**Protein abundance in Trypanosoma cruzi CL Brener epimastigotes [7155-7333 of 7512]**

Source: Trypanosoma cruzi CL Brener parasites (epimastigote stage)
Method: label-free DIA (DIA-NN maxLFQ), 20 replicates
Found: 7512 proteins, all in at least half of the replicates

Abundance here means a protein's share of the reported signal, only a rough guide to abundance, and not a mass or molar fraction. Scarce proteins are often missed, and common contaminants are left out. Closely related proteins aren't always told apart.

CH-like domain-containing protein (Tc00.1047053508989.50): 2.7 ppm, seen in 16 of 20; ribonuclease P (Tc00.1047053507773.40): 2.7 ppm, seen in 19 of 20; Regulator of chromosome condensation 1-like protein (Tc00.1047053508917.4): 2.7 ppm, seen in 17 of 20; Uncharacterized protein (Tc00.1047053430605.10): 2.7 ppm, seen in 15 of 20; Uncharacterized protein (Tc00.1047053506529.660): 2.7 ppm; Uncharacterized protein (Tc00.1047053509023.160): 2.7 ppm; Ribosomal protein L7Ae/L30e/S12e/Gadd45 domain-containing protein (Tc00.1047053511895.50): 2.6 ppm; mitogen-activated protein kinase kinase (Tc00.1047053511725.230): 2.6 ppm, seen in 13 of 20; Uncharacterized protein (Tc00.1047053509459.50): 2.6 ppm, seen in 10 of 20; 2,4-dienoyl-coa reductase-like protein, putative (Tc00.1047053510303.210): 2.6 ppm, seen in 12 of 20; Uncharacterized protein (Tc00.1047053508555.34): 2.6 ppm, seen in 17 of 20; J domain-containing protein (Tc00.1047053509823.10): 2.6 ppm, seen in 11 of 20; Uncharacterized protein (Tc00.1047053506825.120): 2.6 ppm, seen in 12 of 20; Uncharacterized protein (Tc00.1047053511511.100): 2.6 ppm, seen in 19 of 20; Uncharacterized protein (Tc00.1047053509791.40): 2.6 ppm; Trafficking protein particle complex subunit (Tc00.1047053508839.30): 2.6 ppm; Uncharacterized protein (Tc00.1047053510741.100): 2.6 ppm, seen in 16 of 20; Retrotransposon hot spot (RHS) protein, putative (Tc00.1047053507843.10): 2.6 ppm, seen in 15 of 20; Uncharacterized protein (Tc00.1047053508741.210): 2.6 ppm; ABC transporter domain-containing protein (Tc00.1047053510885.70): 2.6 ppm, seen in 18 of 20; Uncharacterized protein (Tc00.1047053506727.120): 2.6 ppm, seen in 10 of 20.
Uncharacterized protein (Tc00.1047053511047.70): 2.5 ppm; Present in the outer mitochondrial membrane proteome 6 (Tc00.1047053506147.80): 2.5 ppm, seen in 11 of 20; Conserved oligomeric Golgi complex subunit 3 (Tc00.1047053507641.30): 2.5 ppm, seen in 13 of 20; Trans-sialidase, putative (Tc00.1047053504769.100): 2.5 ppm, seen in 19 of 20; Scaffold protein Nfu/NifU N-terminal domain-containing protein (Tc00.1047053506679.60): 2.5 ppm, seen in 14 of 20; Flagellar calcium-binding protein EF-hand domain-containing protein (Tc00.1047053506749.10): 2.5 ppm, seen in 19 of 20; WW domain-containing protein (Tc00.1047053507949.40): 2.5 ppm; Uncharacterized protein (Tc00.1047053485889.10): 2.5 ppm, seen in 18 of 20; Leucine-rich repeat protein (LRRP) (Tc00.1047053506493.40): 2.5 ppm, seen in 16 of 20; Uncharacterized protein (Tc00.1047053508539.10): 2.5 ppm, seen in 13 of 20; Uncharacterized protein (Tc00.1047053511323.60): 2.5 ppm, seen in 10 of 20; Uncharacterized protein (Tc00.1047053509337.15): 2.5 ppm; Lipoyl synthase 1, mitochondrial (Tc00.1047053511291.30/Tc00.1047053506211.10): 2.5 ppm, seen in 13 of 20; COMM domain-containing protein (Tc00.1047053508277.280): 2.4 ppm, seen in 17 of 20; Uncharacterized protein (Tc00.1047053509565.9): 2.4 ppm; Uncharacterized protein (Tc00.1047053507467.30): 2.4 ppm, seen in 17 of 20; Uncharacterized protein (Tc00.1047053405737.14): 2.4 ppm; ATPase, putative (Tc00.1047053506247.170): 2.4 ppm; Uncharacterized protein (Tc00.1047053469785.10): 2.4 ppm, seen in 19 of 20; Uncharacterized protein (Tc00.1047053510073.40): 2.4 ppm, seen in 17 of 20; GINS subunit domain-containing protein (Tc00.1047053508277.70): 2.4 ppm, seen in 16 of 20.
RNA-binding protein, putative (Tc00.1047053511153.100): 2.4 ppm; R3H domain-containing protein (Tc00.1047053510165.30): 2.4 ppm; Uncharacterized protein (Tc00.1047053506559.400): 2.4 ppm, seen in 19 of 20; Glycosylphosphatidylinositol-specific phospholipase C (Tc00.1047053508807.5): 2.4 ppm; Uncharacterized protein (Tc00.1047053507601.120): 2.4 ppm, seen in 15 of 20; Doublecortin domain-containing protein (Tc00.1047053510317.40): 2.4 ppm; Retrotransposon hot spot (RHS) protein, putative (Tc00.1047053510889.352): 2.4 ppm, seen in 11 of 20; Uncharacterized protein (Tc00.1047053509825.7): 2.4 ppm; Uncharacterized protein (Tc00.1047053503749.20): 2.4 ppm, seen in 13 of 20; sn-1-specific diacylglycerol lipase (Tc00.1047053503839.10): 2.4 ppm, seen in 17 of 20; DUF218 domain-containing protein (Tc00.1047053510167.20): 2.4 ppm; Uncharacterized protein (Tc00.1047053511809.10): 2.4 ppm, seen in 10 of 20; DUF1935 domain-containing protein (Tc00.1047053509003.60): 2.3 ppm, seen in 15 of 20; peptidylprolyl isomerase (Tc00.1047053508891.20): 2.3 ppm, seen in 16 of 20; Uncharacterized protein (Tc00.1047053507735.20): 2.3 ppm, seen in 18 of 20; Uncharacterized protein (Tc00.1047053510155.190): 2.3 ppm, seen in 12 of 20; ubiquitinyl hydrolase 1 (Tc00.1047053507087.30): 2.3 ppm; Ras-related GTP-binding protein, putative (Tc00.1047053511277.190): 2.3 ppm, seen in 13 of 20; Uncharacterized protein (Tc00.1047053510967.16): 2.3 ppm, seen in 18 of 20; Phosphatidic acid phosphatase type 2/haloperoxidase domain-containing protein (Tc00.1047053509269.19): 2.3 ppm, seen in 15 of 20; MP24, putative (Tc00.1047053506007.10): 2.3 ppm, seen in 17 of 20.
Uncharacterized protein (Tc00.1047053511003.120): 2.3 ppm, seen in 10 of 20; Clu domain-containing protein (Tc00.1047053506223.30): 2.3 ppm, seen in 15 of 20; PCIF1 WW domain-containing protein (Tc00.1047053509799.80): 2.3 ppm; Uncharacterized protein (Tc00.1047053505193.80): 2.3 ppm; Uncharacterized protein (Tc00.1047053503805.30): 2.3 ppm, seen in 12 of 20; Ubiquitin-conjugating enzyme E2, putative (Tc00.1047053511071.70): 2.3 ppm, seen in 12 of 20; G domain-containing protein (Tc00.1047053507601.90): 2.3 ppm, seen in 17 of 20; Actin-like protein (Tc00.1047053509965.160): 2.3 ppm, seen in 12 of 20; Uncharacterized protein (Tc00.1047053508175.189): 2.3 ppm; Uncharacterized protein (Tc00.1047053506647.20): 2.3 ppm, seen in 19 of 20; MAP kinase, putative (Tc00.1047053504123.30): 2.3 ppm; Uncharacterized protein (Tc00.1047053506925.90): 2.3 ppm, seen in 13 of 20; PSP1 C-terminal domain-containing protein (Tc00.1047053509799.120): 2.3 ppm, seen in 14 of 20; BING4 C-terminal domain-containing protein (Tc00.1047053508045.30): 2.3 ppm, seen in 16 of 20; Uncharacterized protein (Tc00.1047053506825.230): 2.3 ppm, seen in 17 of 20; Uncharacterized protein (Tc00.1047053508277.380): 2.2 ppm, seen in 17 of 20; GPI ethanolamine phosphate transferase 3 (Tc00.1047053503979.10): 2.2 ppm, seen in 19 of 20; Uncharacterized protein (Tc00.1047053511815.10): 2.2 ppm, seen in 17 of 20; PCIF1 WW domain-containing protein (Tc00.1047053511313.20): 2.2 ppm, seen in 17 of 20; Inositol-pentakisphosphate 2-kinase (Tc00.1047053503929.40): 2.2 ppm; separase (Tc00.1047053508405.80): 2.2 ppm.
Uncharacterized protein (Tc00.1047053504149.60): 2.2 ppm; Uncharacterized protein (Tc00.1047053508347.90): 2.2 ppm; Uncharacterized protein (Tc00.1047053511381.19): 2.2 ppm, seen in 13 of 20; Uncharacterized protein (Tc00.1047053510885.60): 2.2 ppm, seen in 15 of 20; Origin recognition complex subunit 1 (Tc00.1047053508239.10): 2.2 ppm, seen in 11 of 20; FCP1 homology domain-containing protein (Tc00.1047053504021.20): 2.2 ppm, seen in 10 of 20; Uncharacterized protein (Tc00.1047053402647.9): 2.2 ppm, seen in 16 of 20; Cyclic nucleotide-binding protein, putative (Tc00.1047053507035.110): 2.2 ppm, seen in 13 of 20; Uncharacterized protein (Tc00.1047053505999.180): 2.2 ppm, seen in 13 of 20; Uncharacterized protein (Tc00.1047053508827.60): 2.2 ppm; Sulfurtransferase (Tc00.1047053510357.30): 2.2 ppm; RNA helicase (Tc00.1047053506831.79): 2.1 ppm, seen in 10 of 20; Tryptophanyl-tRNA synthetase (Tc00.1047053507693.5): 2.1 ppm, seen in 10 of 20; WW domain-containing protein (Tc00.1047053504427.180): 2.1 ppm, seen in 12 of 20; Wings apart-like protein C-terminal domain-containing protein (Tc00.1047053510687.90): 2.1 ppm, seen in 13 of 20; Uncharacterized protein (Tc00.1047053506337.150): 2.1 ppm, seen in 12 of 20; Protein kinase, putative (Tc00.1047053508515.40): 2.1 ppm, seen in 13 of 20; Uncharacterized protein (Tc00.1047053506863.40): 2.1 ppm; Uncharacterized protein (Tc00.1047053508501.310): 2.1 ppm, seen in 17 of 20; DNA polymerase sigma-like protein, putative (Tc00.1047053507517.20): 2.1 ppm; Saposin B-type domain-containing protein (Tc00.1047053507825.40): 2.1 ppm, seen in 13 of 20.
Uncharacterized protein (Tc00.1047053511071.10): 2.1 ppm, seen in 19 of 20; Calcium/potassium channel (CAKC), putative (Tc00.1047053510155.210): 2.1 ppm; Leucine-rich repeat protein (LRRP) (Tc00.1047053508357.23): 2.1 ppm, seen in 18 of 20; Uncharacterized protein (Tc00.1047053506247.400): 2.1 ppm, seen in 16 of 20; Trans-sialidase, putative (Tc00.1047053509927.10): 2.1 ppm, seen in 12 of 20; Uncharacterized protein (Tc00.1047053506679.240): 2.1 ppm; PUB domain-containing protein (Tc00.1047053510101.210): 2.1 ppm; Esterase, putative (Tc00.1047053504741.140): 2.1 ppm, seen in 15 of 20; Uncharacterized protein (Tc00.1047053507837.30): 2.1 ppm; MMS19 nucleotide excision repair protein (Tc00.1047053509663.37): 2.1 ppm, seen in 15 of 20; 3,2-trans-enoyl-CoA isomerase, mitochondrial, putative (Tc00.1047053510645.30): 2.1 ppm, seen in 11 of 20; Leucyl/phenylalanyl-tRNA protein transferase (Tc00.1047053511741.60): 2.1 ppm; Amastin (Tc00.1047053511909.30): 2.1 ppm; Uncharacterized protein (Tc00.1047053506647.10): 2.1 ppm, seen in 10 of 20; Hook complex protein, conserved (Tc00.1047053508723.30): 2.1 ppm, seen in 18 of 20; Tyrosine decarboxylase (Tc00.1047053509111.10): 2.1 ppm; RING-type domain-containing protein (Tc00.1047053510799.30): 2 ppm, seen in 11 of 20; Calcineurin B subunit, putative (Tc00.1047053506869.50): 2 ppm, seen in 16 of 20; LYT1p (Tc00.1047053508045.40): 2 ppm, seen in 11 of 20; Protein dpy-30 homolog (Tc00.1047053503931.30): 2 ppm, seen in 15 of 20; Uncharacterized protein (Tc00.1047053504769.60): 2 ppm.
Uncharacterized protein (Tc00.1047053506213.10): 2 ppm, seen in 16 of 20; Thioredoxin-like fold domain-containing protein (Tc00.1047053509003.50): 2 ppm, seen in 17 of 20; LRRK2 ARM repeat domain-containing protein (Tc00.1047053507927.40): 2 ppm, seen in 16 of 20; Calponin-homology (CH) domain-containing protein (Tc00.1047053504867.60): 2 ppm, seen in 15 of 20; Uncharacterized protein (Tc00.1047053510105.160): 2 ppm, seen in 14 of 20; CSC1/OSCA1-like 7TM region domain-containing protein (Tc00.1047053503581.30): 2 ppm, seen in 13 of 20; SANT and BTB domain-containing protein (Tc00.1047053510901.250): 2 ppm, seen in 17 of 20; Choline/ethanolamine phosphotransferase (Tc00.1047053508153.920): 2 ppm, seen in 14 of 20; Uncharacterized protein (Tc00.1047053508153.160): 2 ppm, seen in 13 of 20; CSD domain-containing protein (Tc00.1047053506529.170): 2 ppm, seen in 15 of 20; Uncharacterized protein (Tc00.1047053510647.50): 2 ppm; Uncharacterized protein (Tc00.1047053508265.80): 2 ppm, seen in 18 of 20; Spermidine synthase (Tc00.1047053507083.90): 2 ppm, seen in 17 of 20; Uncharacterized protein (Tc00.1047053507825.49): 2 ppm, seen in 14 of 20; Cell division cycle protein, putative (Tc00.1047053508405.10): 2 ppm, seen in 18 of 20; Uncharacterized protein (Tc00.1047053510305.60): 2 ppm, seen in 19 of 20; RNA-editing substrate-binding complex 6 protein domain-containing protein (Tc00.1047053508307.200): 1.9 ppm, seen in 12 of 20; Protein kinase, putative (Tc00.1047053507547.80): 1.9 ppm; Methyltransferase domain-containing protein (Tc00.1047053509179.30): 1.9 ppm, seen in 15 of 20; DNA-directed RNA polymerase III subunit RPC6 (Tc00.1047053503685.20): 1.9 ppm, seen in 15 of 20; Uncharacterized protein (Tc00.1047053509803.10): 1.9 ppm, seen in 19 of 20.
Serine/threonine protein phosphatase, putative (Tc00.1047053508891.60): 1.9 ppm, seen in 15 of 20; Uncharacterized protein (Tc00.1047053506295.40): 1.9 ppm; Protein kinase, putative (Tc00.1047053507019.10): 1.9 ppm, seen in 13 of 20; Uncharacterized protein (Tc00.1047053511855.30): 1.9 ppm, seen in 10 of 20; Probable cytosolic iron-sulfur protein assembly protein CIAO1 homolog (Tc00.1047053507705.20): 1.9 ppm; Nudix hydrolase domain-containing protein (Tc00.1047053511509.40): 1.9 ppm, seen in 12 of 20; RIC1 C-terminal alpha solenoid region domain-containing protein (Tc00.1047053511727.250): 1.9 ppm, seen in 16 of 20; SP-RING-type domain-containing protein (Tc00.1047053509319.30): 1.9 ppm, seen in 15 of 20; Dual specificity protein phosphatase (Tc00.1047053509321.10): 1.9 ppm, seen in 19 of 20; Megakaryocyte stimulating factor (Tc00.1047053510145.50): 1.9 ppm; J domain-containing protein (Tc00.1047053506605.180): 1.9 ppm, seen in 18 of 20; Uncharacterized protein (Tc00.1047053503919.50): 1.9 ppm, seen in 17 of 20; Retrotransposon hot spot (RHS) protein, putative (Tc00.1047053508529.10): 1.9 ppm, seen in 18 of 20; Uncharacterized protein (Tc00.1047053507889.20): 1.9 ppm, seen in 19 of 20; Methylthioribose-1-phosphate isomerase 1 (Tc00.1047053503971.40): 1.8 ppm, seen in 10 of 20; Uncharacterized protein (Tc00.1047053505983.30): 1.8 ppm, seen in 19 of 20; Trans-sialidase, putative (Tc00.1047053398477.10): 1.8 ppm, seen in 10 of 20; Retrotransposon hot spot (RHS) protein, putative (Tc00.1047053507841.14): 1.8 ppm, seen in 17 of 20; non-specific serine/threonine protein kinase (Tc00.1047053510525.139): 1.8 ppm, seen in 19 of 20; Calmodulin, putative (Tc00.1047053504075.3): 1.8 ppm, seen in 18 of 20; Uncharacterized protein (Tc00.1047053511819.20): 1.8 ppm, seen in 16 of 20.
Hydrogenase, putative (Tc00.1047053504625.60): 1.8 ppm, seen in 10 of 20; Uncharacterized protein (Tc00.1047053509643.30): 1.8 ppm, seen in 19 of 20; Uncharacterized protein (Tc00.1047053509965.120): 1.8 ppm, seen in 10 of 20; non-specific serine/threonine protein kinase (Tc00.1047053503953.30): 1.8 ppm, seen in 15 of 20; Protein DPCD (Tc00.1047053511801.40): 1.8 ppm, seen in 10 of 20; Uncharacterized protein (Tc00.1047053504131.110): 1.8 ppm, seen in 18 of 20; SNF7-like protein, putative (Tc00.1047053503675.20): 1.8 ppm, seen in 15 of 20; Flagellar Member 7 (Tc00.1047053508711.10): 1.8 ppm, seen in 18 of 20; Elongation factor 2 (Tc00.1047053507081.30): 1.8 ppm; EF-hand domain-containing protein (Tc00.1047053509331.20): 1.8 ppm; Uncharacterized protein (Tc00.1047053511155.4): 1.8 ppm, seen in 13 of 20.